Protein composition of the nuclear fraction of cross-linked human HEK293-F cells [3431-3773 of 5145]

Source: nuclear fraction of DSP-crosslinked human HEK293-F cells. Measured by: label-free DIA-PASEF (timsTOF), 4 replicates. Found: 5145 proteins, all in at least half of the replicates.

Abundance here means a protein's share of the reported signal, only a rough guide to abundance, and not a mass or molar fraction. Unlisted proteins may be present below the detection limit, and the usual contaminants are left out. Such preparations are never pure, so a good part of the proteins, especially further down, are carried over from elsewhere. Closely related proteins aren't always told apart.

Ras-related protein Rab-6B (RAB6B): 18 ppm; Spindlin interactor and repressor of chromatin-binding protein (SPINDOC): 18 ppm; Sorting nexin-9 (SNX9): 18 ppm; Cysteine--tRNA ligase, cytoplasmic (CARS1): 18 ppm; NudC domain-containing protein 3 (NUDCD3): 18 ppm; Kinesin light chain 4 (KLC4): 18 ppm; Core-binding factor subunit beta (CBFB): 18 ppm; Glycosaminoglycan xylosylkinase (FAM20B): 18 ppm; Atrophin-1 (ATN1): 18 ppm; 4-trimethylaminobutyraldehyde dehydrogenase (ALDH9A1): 18 ppm; ATP synthase peripheral stalk subunit d, mitochondrial (ATP5PD): 18 ppm; Origin recognition complex subunit 6 (ORC6): 18 ppm; Zinc finger and BTB domain-containing protein 43 (ZBTB43): 18 ppm; Zinc-regulated GTPase metalloprotein activator 1B (ZNG1B): 18 ppm; STE20-like serine/threonine-protein kinase (SLK): 18 ppm; Homeobox protein CDX-2 (CDX2): 18 ppm; Oxysterol-binding protein-related protein 11 (OSBPL11): 18 ppm; General transcription factor II-I repeat domain-containing protein 1 (GTF2IRD1): 18 ppm; CASP8-associated protein 2 (CASP8AP2): 18 ppm; AP2-associated protein kinase 1 (AAK1): 18 ppm.
Zinc finger protein 800 (ZNF800): 18 ppm; cAMP-dependent protein kinase type II-beta regulatory subunit (PRKAR2B): 18 ppm; Protein capicua homolog (CIC): 18 ppm; Translation initiation factor eIF2B subunit gamma (EIF2B3): 18 ppm; Rho guanine nucleotide exchange factor 12 (ARHGEF12): 18 ppm; Exocyst complex component 3 (EXOC3): 18 ppm; Ubiquitin carboxyl-terminal hydrolase 10 (USP10): 18 ppm; Eukaryotic peptide chain release factor GTP-binding subunit ERF3A (GSPT1): 18 ppm; Polycomb group RING finger protein 6 (PCGF6): 18 ppm; BTB/POZ domain-containing protein KCTD3 (KCTD3): 18 ppm; E3 ubiquitin-protein ligase MYCBP2 (MYCBP2): 18 ppm; Homeodomain-interacting protein kinase 1 (HIPK1): 18 ppm; Calpain small subunit 1 (CAPNS1): 18 ppm; CCR4-NOT transcription complex subunit 9 (CNOT9): 18 ppm; Non-structural maintenance of chromosomes element 1 homolog (NSMCE1): 18 ppm; Protein PAXX (PAXX): 18 ppm; Potassium channel tetramerization domain containing 1 (KCTD1): 18 ppm; Nucleolar protein 4 (NOL4): 18 ppm; Adenylosuccinate synthetase isozyme 2 (ADSS2): 18 ppm; Mitochondrial import inner membrane translocase subunit Tim29 (TIMM29): 18 ppm.
Zinc finger HIT domain-containing protein 2 (ZNHIT2): 18 ppm; Serine/threonine-protein kinase MARK2 (MARK2): 18 ppm; Transcription initiation factor TFIID subunit 9 (TAF9): 18 ppm; Poly(ADP-ribose) glycohydrolase (PARG): 18 ppm; DNA-directed RNA polymerase III subunit RPC7 (POLR3G): 18 ppm; 40S small subunit processome assembly factor 1 (FSAF1): 18 ppm; Transcription factor E2F1 (E2F1): 18 ppm; GPI-anchor transamidase (PIGK): 18 ppm; Protein LZIC (LZIC): 18 ppm; Toll-interacting protein (TOLLIP): 18 ppm; Thioredoxin reductase 1, cytoplasmic (TXNRD1): 18 ppm; Insulin-degrading enzyme (IDE): 18 ppm; Bifunctional coenzyme A synthase (COASY): 18 ppm; Ras GTPase-activating-like protein IQGAP3 (IQGAP3): 18 ppm; Zinc finger protein 483 (ZNF483): 18 ppm; Small ribosomal subunit protein uS12m (MRPS12): 18 ppm; F-box only protein 11 (FBXO11): 18 ppm; Vacuolar protein sorting-associated protein 52 homolog (VPS52): 18 ppm; Protein Hook homolog 3 (HOOK3): 18 ppm; Pituitary homeobox 3 (PITX3): 18 ppm.
Zinc finger BED domain-containing protein 4 (ZBED4): 18 ppm; Target of rapamycin complex 2 subunit MAPKAP1 (MAPKAP1): 18 ppm; ER membrane protein complex subunit 8 (EMC8): 18 ppm; Protein Niban 2 (NIBAN2): 18 ppm; Pyrroline-5-carboxylate reductase 3 (PYCR3): 18 ppm; RNA polymerase II subunit A C-terminal domain phosphatase (CTDP1): 18 ppm; Merlin (NF2): 18 ppm; Protein canopy homolog 2 (CNPY2): 18 ppm; Putative WAS protein family homolog 3 (WASH3P/WASH2P): 18 ppm; CLIP-associating protein 1 (CLASP1): 18 ppm; CYFIP-related Rac1 interactor B (CYRIB): 18 ppm; Syntaxin-binding protein 3 (STXBP3): 18 ppm; Cytochrome c oxidase subunit 7A2-like, mitochondrial (COX7A2L): 18 ppm; RNA-binding protein 20 (RBM20): 18 ppm; SOSS complex subunit B1 (NABP2): 17 ppm; Four and a half LIM domains protein 3 (FHL3): 17 ppm; Retinol dehydrogenase 11 (RDH11): 17 ppm; Regulatory-associated protein of mTOR (RPTOR): 17 ppm; Protein ECT2 (ECT2): 17 ppm; [F-actin]-monooxygenase MICAL3 (MICAL3): 17 ppm.
Rho guanine nucleotide exchange factor 2 (ARHGEF2): 17 ppm; Signal-induced proliferation-associated 1-like protein 1 (SIPA1L1): 17 ppm; E3 ubiquitin-protein ligase MSL2 (MSL2): 17 ppm; Mitochondrial carnitine/acylcarnitine carrier protein (SLC25A20): 17 ppm; Neuroepithelial cell-transforming gene 1 protein (NET1): 17 ppm; Trafficking protein particle complex subunit 11 (TRAPPC11): 17 ppm; Histone-lysine N-methyltransferase SETMAR (SETMAR): 17 ppm; Mothers against decapentaplegic homolog 4 (SMAD4): 17 ppm; ATP-dependent DNA helicase Q4 (RECQL4): 17 ppm; WASP family homolog 6, pseudogene (WASH6P): 17 ppm; Transport and Golgi organization protein 6 homolog (TANGO6): 17 ppm; Multivesicular body subunit 12A (MVB12A): 17 ppm; Alanine--tRNA ligase, cytoplasmic (AARS1): 17 ppm; Sodium-dependent phosphate transporter 1 (SLC20A1): 17 ppm; Insulin-like growth factor 1 receptor (IGF1R): 17 ppm; Protein SCO2 homolog, mitochondrial (SCO2): 17 ppm; Syntaxin-10 (STX10): 17 ppm; Zinc finger protein neuro-d4 (DPF1): 17 ppm; FERM, ARHGEF and pleckstrin domain-containing protein 2 (FARP2): 17 ppm; Zinc finger matrin-type protein 5 (ZMAT5): 17 ppm.
Fanconi anemia group G protein (FANCG): 17 ppm; Leucine-rich repeat-containing protein 1 (LRRC1): 17 ppm; Small ribosomal subunit protein mS37 (CHCHD1): 17 ppm; Large ribosomal subunit protein bL33m (MRPL33): 17 ppm; Synaptic vesicle membrane protein VAT-1 homolog (VAT1): 17 ppm; Protein CIP2A (CIP2A): 17 ppm; Catalase (CAT): 17 ppm; Inhibitor of growth protein 3 (ING3): 17 ppm; DNA repair protein RAD51 homolog 4 (RAD51D): 17 ppm; Zinc finger CCCH domain-containing protein 15 (ZC3H15): 17 ppm; mRNA-decapping enzyme 1B (DCP1B): 17 ppm; DNA endonuclease RBBP8 (RBBP8): 17 ppm; Protein Mis18-alpha (MIS18A): 17 ppm; GTP-binding protein Rheb (RHEB): 17 ppm; DDB1- and CUL4-associated factor 16 (DCAF16): 17 ppm; Protein pelota homolog (PELO): 17 ppm; Zinc finger protein 280D (ZNF280D): 17 ppm; Selenocysteine-specific elongation factor (EEFSEC): 17 ppm; E3 ubiquitin-protein ligase RNF114 (RNF114): 17 ppm; Sentrin-specific protease 7 (SENP7): 17 ppm.
Prefoldin subunit 6 (PFDN6): 17 ppm; Isocitrate dehydrogenase [NAD] subunit alpha, mitochondrial (IDH3A): 17 ppm; Plakophilin-4 (PKP4): 17 ppm; Chaperone Ric-8A (RIC8A): 17 ppm; Calumenin (CALU): 17 ppm; AF4/FMR2 family member 3 (AFF3): 17 ppm; RNA-binding protein 41 (RBM41): 17 ppm; Myb-related protein B (MYBL2): 17 ppm; Zinc finger MYM-type protein 1 (ZMYM1): 17 ppm; Calcium-binding and coiled-coil domain-containing protein 1 (CALCOCO1): 17 ppm; Mis18-binding protein 1 (MIS18BP1): 17 ppm; mRNA (2'-O-methyladenosine-N(6)-)-methyltransferase (PCIF1): 17 ppm; RING-box protein 2 (RNF7): 17 ppm; Breast cancer type 1 susceptibility protein (BRCA1): 17 ppm; Signal transducer and activator of transcription 5B (STAT5B): 17 ppm; Aspartyl/asparaginyl beta-hydroxylase (ASPH): 17 ppm; Enhancer of polycomb homolog 2 (EPC2): 17 ppm; F-box/LRR-repeat protein 12 (FBXL12): 17 ppm; GTP-binding protein 2 (GTPBP2): 17 ppm; Zinc finger protein 335 (ZNF335): 17 ppm.
Pericentrin (PCNT): 17 ppm; PDZ domain-containing protein 11 (PDZD11): 17 ppm; Vacuolar protein sorting-associated protein 53 homolog (VPS53): 17 ppm; Serine/threonine-protein kinase N3 (PKN3): 17 ppm; Vesicle-trafficking protein SEC22a (SEC22A): 17 ppm; Spastin (SPAST): 17 ppm; Tether containing UBX domain for GLUT4 (ASPSCR1): 17 ppm; Allograft inflammatory factor 1-like (AIF1L): 17 ppm; Prospero homeobox protein 1 (PROX1): 17 ppm; Inhibitor of growth protein 2 (ING2): 17 ppm; Ras-related protein R-Ras2 (RRAS2): 17 ppm; Intraflagellar transport protein 27 homolog (IFT27): 17 ppm; Centromere protein U (CENPU): 17 ppm; GRIP and coiled-coil domain-containing protein 1 (GCC1): 17 ppm; Large ribosomal subunit protein uL30m (MRPL30): 17 ppm; Polyamine-modulated factor 1 (PMF1): 17 ppm; TATA element modulatory factor (TMF1): 17 ppm; Agrin (AGRN): 17 ppm; BLOC-2 complex member HPS6 (HPS6): 17 ppm; Intersectin-2 (ITSN2): 17 ppm.
Exostosin-1 (EXT1): 17 ppm; Ran-binding protein 6 (RANBP6): 17 ppm; Mannose-1-phosphate guanylyltransferase catalytic subunit beta (GMPPB): 17 ppm; Protein YIF1A (YIF1A): 17 ppm; CXXC motif containing zinc binding protein (CZIB): 17 ppm; MAP7 domain-containing protein 3 (MAP7D3): 17 ppm; BRCA1-A complex subunit Abraxas 1 (ABRAXAS1): 16 ppm; Adenosine kinase (ADK): 16 ppm; Nucleolar protein 12 (NOL12): 16 ppm; Inhibitor of nuclear factor kappa-B kinase-interacting protein (IKBIP): 16 ppm; Rab3 GTPase-activating protein non-catalytic subunit (RAB3GAP2): 16 ppm; Alpha-parvin (PARVA): 16 ppm; Zinc transporter 7 (SLC30A7): 16 ppm; Gem-associated protein 2 (GEMIN2): 16 ppm; Protein NEDD1 (NEDD1): 16 ppm; Fumarate hydratase, mitochondrial (FH): 16 ppm; Adenylyl cyclase-associated protein 2 (CAP2): 16 ppm; Dual specificity tyrosine-phosphorylation-regulated kinase 1A (DYRK1A): 16 ppm; NF-X1-type zinc finger protein NFXL1 (NFXL1): 16 ppm; Ubiquitin carboxyl-terminal hydrolase 3 (USP3): 16 ppm.
Grancalcin (GCA): 16 ppm; Kin of IRRE-like protein 1 (KIRREL1): 16 ppm; Syntaxin-8 (STX8): 16 ppm; Squalene synthase (FDFT1): 16 ppm; Exostosin-like 3 (EXTL3): 16 ppm; Tetratricopeptide repeat protein 28 (TTC28): 16 ppm; Phosphodiesterase 4D interacting protein (PDE4DIP): 16 ppm; Calreticulin (CALR): 16 ppm; tRNA (cytidine(32)/guanosine(34)-2'-O)-methyltransferase (FTSJ1): 16 ppm; Sequestosome-1 (SQSTM1): 16 ppm; KIF-binding protein (KIFBP): 16 ppm; Protein Aster-A (GRAMD1A): 16 ppm; PWWP domain-containing DNA repair factor 3A (PWWP3A): 16 ppm; C-Jun-amino-terminal kinase-interacting protein 4 (SPAG9): 16 ppm; E3 ubiquitin-protein ligase HERC2 (HERC2): 16 ppm; Guanine nucleotide-binding protein G(z) subunit alpha (GNAZ): 16 ppm; Ubiquitin-protein ligase E3C (UBE3C): 16 ppm; Death-associated protein kinase 3 (DAPK3): 16 ppm; Integral membrane protein GPR180 (GPR180): 16 ppm; Putative histone-lysine N-methyltransferase PRDM6 (PRDM6): 16 ppm.
Protein phosphatase 1D (PPM1D): 16 ppm; Centromere protein O (CENPO): 16 ppm; Tyrosine-protein phosphatase non-receptor type 11 (PTPN11): 16 ppm; Ubiquitin-like modifier-activating enzyme 6 (UBA6): 16 ppm; Glutamate dehydrogenase 1, mitochondrial (GLUD1): 16 ppm; Fanconi anemia group E protein (FANCE): 16 ppm; Tyrosine-protein phosphatase non-receptor type 2 (PTPN2): 16 ppm; Ataxin 7 like 2 (ATXN7L2): 16 ppm; SUMO-interacting motif-containing protein 1 (SIMC1): 16 ppm; DNA polymerase kappa (POLK): 16 ppm; Hydroxyacyl-coenzyme A dehydrogenase, mitochondrial (HADH): 16 ppm; DBF4-type zinc finger-containing protein 2 (ZDBF2): 16 ppm; Coiled-coil domain containing 8 (CCDC8): 16 ppm; Zinc finger protein 8 (ZNF8): 16 ppm; Dihydropyrimidinase-related protein 5 (DPYSL5): 16 ppm; 1-phosphatidylinositol 4,5-bisphosphate phosphodiesterase gamma-1 (PLCG1): 16 ppm; Autism susceptibility gene 2 protein (AUTS2): 16 ppm; Hypoxia up-regulated protein 1 (HYOU1): 16 ppm; BRISC and BRCA1-A complex member 1 (BABAM1): 16 ppm; Ubiquitin-conjugating enzyme E2 Q1 (UBE2Q1): 16 ppm.
Caspase-2 (CASP2): 16 ppm; Signal-induced proliferation-associated 1-like protein 2 (SIPA1L2): 16 ppm; Mannosyl-oligosaccharide 1,2-alpha-mannosidase IA (MAN1A1): 16 ppm; Sodium channel modifier 1 (SCNM1): 16 ppm; Zinc fingers and homeoboxes protein 3 (ZHX3): 16 ppm; ADP-ribosylation factor-binding protein GGA2 (GGA2): 16 ppm; Mitochondrial import inner membrane translocase subunit TIM44 (TIMM44): 16 ppm; ORC ubiquitin ligase 1 (OBI1): 16 ppm; Zinc finger protein Rlf (RLF): 16 ppm; Prefoldin subunit 4 (PFDN4): 16 ppm; WD repeat and FYVE domain-containing protein 1 (WDFY1): 16 ppm; RISC-loading complex subunit TARBP2 (TARBP2): 16 ppm; Protein adenylyltransferase SelO, mitochondrial (SELENOO): 16 ppm; Large subunit GTPase 1 homolog (LSG1): 16 ppm; Aspartate--tRNA ligase, mitochondrial (DARS2): 16 ppm; Ras-related protein Rab-35 (RAB35): 16 ppm; Cytosol aminopeptidase (LAP3): 16 ppm; Inositol polyphosphate 5-phosphatase OCRL (OCRL): 16 ppm; DNA repair protein RAD51 homolog 1 (RAD51): 16 ppm; Prolyl endopeptidase (PREP): 16 ppm.
POU domain, class 3, transcription factor 2 (POU3F2): 16 ppm; G protein pathway suppressor 2 (GPS2): 16 ppm; Chromosome 15 open reading frame 39 (C15orf39): 16 ppm; Catechol O-methyltransferase (COMT): 16 ppm; Syntaxin-18 (STX18): 16 ppm; AT-rich interactive domain-containing protein 5B (ARID5B): 16 ppm; Transcription initiation factor TFIID subunit 3 (TAF3): 16 ppm; ADP-ribosylhydrolase ARH3 (ADPRS): 16 ppm; Protein Hikeshi (HIKESHI): 16 ppm; Prenylcysteine oxidase 1 (PCYOX1): 16 ppm; Monocarboxylate transporter 1 (SLC16A1): 16 ppm; Coiled-coil domain-containing protein 14 (CCDC14): 16 ppm; Zinc finger HIT domain-containing protein 3 (ZNHIT3): 16 ppm; Bromodomain and WD repeat-containing protein 1 (BRWD1): 16 ppm; NF-kappa-B inhibitor-interacting Ras-like protein 2 (NKIRAS2): 16 ppm; G patch domain-containing protein 11 (GPATCH11): 16 ppm; Threonine--tRNA ligase, mitochondrial (TARS2): 16 ppm; Fanconi anemia core complex-associated protein 100 (FAAP100): 16 ppm; Exocyst complex component 7 (EXOC7): 16 ppm; Phosphatidylinositol 4-phosphate 5-kinase type-1 alpha (PIP5K1A): 16 ppm.
Dual specificity mitogen-activated protein kinase kinase 7 (MAP2K7): 16 ppm; LIM homeobox transcription factor 1-beta (LMX1B): 16 ppm; Fibronectin type-III domain-containing protein 3A (FNDC3A): 16 ppm; PRKR-interacting protein 1 (PRKRIP1): 16 ppm; E3 ubiquitin-protein ligase SMURF2 (SMURF2): 16 ppm; WASH complex subunit 2C (WASHC2C): 16 ppm; Asparagine--tRNA ligase, cytoplasmic (NARS1): 16 ppm; Ankyrin repeat domain-containing protein 11 (ANKRD11): 16 ppm; tRNA selenocysteine 1-associated protein 1 (TRNAU1AP): 16 ppm; Zinc finger protein 724 (ZNF724): 16 ppm; HMG domain-containing protein 4 (HMGXB4): 16 ppm; N-acetyltransferase ESCO2 (ESCO2): 16 ppm; SH2/SH3 adapter protein NCK1 (NCK1): 15 ppm; Breast cancer type 2 susceptibility protein (BRCA2): 15 ppm; Protein FAM91A1 (FAM91A1): 15 ppm; Homeobox protein EMX1 (EMX1): 15 ppm; Synaptojanin-2-binding protein (SYNJ2BP): 15 ppm; Laminin subunit gamma-1 (LAMC1): 15 ppm; Dual specificity mitogen-activated protein kinase kinase 2 (MAP2K2): 15 ppm; Histone acetyltransferase KAT6A (KAT6A): 15 ppm.
Rhotekin (RTKN): 15 ppm; Nuclear nucleic acid-binding protein C1D (C1D): 15 ppm; Huntingtin (HTT): 15 ppm; Stearoyl-CoA desaturase (SCD): 15 ppm; Disks large-associated protein 5 (DLGAP5): 15 ppm; Syntaxin-binding protein 1 (STXBP1): 15 ppm; Importin subunit alpha (KPNA5): 15 ppm; Cell division cycle protein 20 homolog (CDC20): 15 ppm; Probable N-acetyltransferase 14 (NAT14): 15 ppm; LIM domain-containing protein 1 (LIMD1): 15 ppm; RNA-binding protein 38 (RBM38): 15 ppm; DDB1- and CUL4-associated factor 8 (DCAF8): 15 ppm; Threonylcarbamoyladenosine tRNA methylthiotransferase (CDKAL1): 15 ppm; Rho-related GTP-binding protein RhoC (RHOC): 15 ppm; Zinc finger protein 845 (ZNF845): 15 ppm; GTP-binding protein 1 (GTPBP1): 15 ppm; Delta(24)-sterol reductase (DHCR24): 15 ppm; Midkine (MDK): 15 ppm; Transmembrane protein 205 (TMEM205): 15 ppm; Thioredoxin-like protein 1 (TXNL1): 15 ppm.
E3 ubiquitin-protein ligase HECTD1 (HECTD1): 15 ppm; Katanin p80 WD40 repeat-containing subunit B1 (KATNB1): 15 ppm; Secretory carrier-associated membrane protein 1 (SCAMP1): 15 ppm; Dynein light chain Tctex-type 3 (DYNLT3): 15 ppm; TCF3 fusion partner (TFPT): 15 ppm; Phospholipid-transporting ATPase IG (ATP11C): 15 ppm; Conserved oligomeric Golgi complex subunit 3 (COG3): 15 ppm; Pre-B-cell leukemia transcription factor 3 (PBX3): 15 ppm; Protein PBDC1 (PBDC1): 15 ppm; Ankyrin 2 (ANK2): 15 ppm; E3 ubiquitin-protein ligase UBR4 (UBR4): 15 ppm; Heat shock 70 kDa protein 1A (HSPA1A/HSPA1B): 15 ppm; HAUS augmin-like complex subunit 5 (HAUS5): 15 ppm; Tubulin-specific chaperone D (TBCD): 15 ppm; Ubiquitin thioesterase OTUB1 (OTUB1): 15 ppm; FIGNL1-interacting regulator of recombination and mitosis (FIRRM): 15 ppm; Phosphatidylinositol-3-phosphate phosphatase MTMR1 (MTMR1): 15 ppm; Serine/threonine-protein phosphatase 2A 65 kDa regulatory subunit A beta isoform (PPP2R1B): 15 ppm; Rab3 GTPase-activating protein catalytic subunit (RAB3GAP1): 15 ppm; NADPH--cytochrome P450 reductase (POR): 15 ppm.
Polyhomeotic-like protein 3 (PHC3): 15 ppm; Myotubularin-related protein 13 (SBF2): 15 ppm; Denticleless protein homolog (DTL): 15 ppm; Gamma-enolase (ENO2): 15 ppm; Transcription initiation factor TFIID subunit 8 (TAF8): 15 ppm; Acylphosphatase-1 (ACYP1): 15 ppm; Homeobox protein Hox-C8 (HOXC8): 15 ppm; Exonuclease 1 (EXO1): 15 ppm; Thioredoxin-related transmembrane protein 2 (TMX2): 15 ppm; Heme-binding protein 1 (HEBP1): 15 ppm; Threonylcarbamoyl-AMP synthase (YRDC): 15 ppm; Cytosolic Fe-S cluster assembly factor NUBP2 (NUBP2): 15 ppm; Plakophilin-3 (PKP3): 15 ppm; Proteasome assembly chaperone 3 (PSMG3): 15 ppm; Endophilin-B2 (SH3GLB2): 15 ppm; MTOR-associated protein MEAK7 (MEAK7): 15 ppm; Aspartate aminotransferase, cytoplasmic (GOT1): 15 ppm; FH1/FH2 domain-containing protein 1 (FHOD1): 15 ppm; E3 ubiquitin-protein ligase MARCHF5 (MARCHF5): 15 ppm; Protein lin-9 homolog (LIN9): 15 ppm.
Serine/threonine-protein phosphatase 2A activator (PTPA): 15 ppm; Mothers against decapentaplegic homolog 1 (SMAD1): 15 ppm; Zinc finger protein 608 (ZNF608): 15 ppm.